Gcnt2 (N-acetyllactosaminide beta-1,6-N-acetylglucosaminyl-transferase), Mus musculus [P97402]

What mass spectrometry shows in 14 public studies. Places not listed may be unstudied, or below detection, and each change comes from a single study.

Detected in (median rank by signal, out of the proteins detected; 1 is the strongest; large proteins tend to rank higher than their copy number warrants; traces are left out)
cerebrospinal fluid  rank 1100 of 2100 (2 studies, 960 to 1300)
lung neutrophils  rank 2200 of 4200 (1 study)
Hoxb8-derived neutrophils  rank 2500 of 3900 (1 study)
MIN6 cells  rank 3900 of 8300 (1 study)
pancreatic islets  rank 4200 of 7200 (2 studies, 3600 to 4700)
dorsal root ganglion  rank 4800 of 8800 (2 studies, 4300 to 5300)
blood myeloid cells  rank 4100 of 6000 (1 study)

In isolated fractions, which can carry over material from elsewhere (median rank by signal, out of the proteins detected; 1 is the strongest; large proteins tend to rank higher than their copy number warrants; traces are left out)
pancreatic cancer cells, culture medium  rank 500 of 2800 (1 study)
8661 pancreatic cancer cells, culture medium  rank 520 of 2600 (1 study)

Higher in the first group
day 4 neutrophils vs day 0 progenitors, control cells, in neutrophils differentiated from mouse Hoxb8 cells for 4 days vs mouse Hoxb8 cell-derived progenitors, before differentiation: quantified only in d4 control (n=3)
tirapazamine-resistant subline (kept in 5 µM tirapazamine) vs parental line, in mouse MH22a hepatoma cells: 1.8-fold (n=3)
IL-1β and IL-23 (psoriatic) vs IL-7 alone (homeostatic), in in vitro-expanded IL-17-producing γδ T cells from mouse lymph nodes: 2-fold (n=12)

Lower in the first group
trametinib plus nintedanib (3 days) vs untreated, in secreted proteins in concentrated culture supernatant of mouse 9091 pancreatic cancer cells: 14-fold (n=3)
trametinib plus nintedanib (7 days) vs untreated, in secreted proteins in concentrated culture supernatant of mouse 9091 pancreatic cancer cells: 13-fold (n=3)
BB94 vs DMSO, in conditioned medium of cultured pancreatic cancer cells derived from KPCP mouse tumors: 2-fold (n=3)

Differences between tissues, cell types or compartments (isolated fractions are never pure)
dorsal spinal cord vs dorsal root ganglia, in Mus musculus: quantified only in DRG (n=6)